## Hmgn1 (High-mobility group nucleosome binding domain 1), Rattus norvegicus

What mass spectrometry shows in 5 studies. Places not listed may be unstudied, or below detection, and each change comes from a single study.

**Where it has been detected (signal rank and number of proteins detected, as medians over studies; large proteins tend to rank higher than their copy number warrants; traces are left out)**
  INS-1 cells; no. 970 of 5000 (1 study)
  cardiomyocytes; no. 1900 of 4700 (2 studies, 1800 to 2000)
  INS-1E cells; no. 3300 of 10000 (1 study)
  neurointermediate lobe of pituitary; no. 4500 of 7800 (1 study)

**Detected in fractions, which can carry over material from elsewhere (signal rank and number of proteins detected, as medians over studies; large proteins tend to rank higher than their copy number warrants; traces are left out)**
  INS-1E cells, membranes; no. 630 of 9300 (1 study)
  INS-1E cells, nucleus; no. 2500 of 9300 (1 study)

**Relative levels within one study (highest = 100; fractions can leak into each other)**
  fractions of INS-1E cells: membranes 100, nucleus 26, cytoplasm 24, whole 13

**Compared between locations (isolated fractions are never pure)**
  membrane fraction vs total lysate, in Rattus norvegicus INS-1E cells: 6.2× higher (n=3)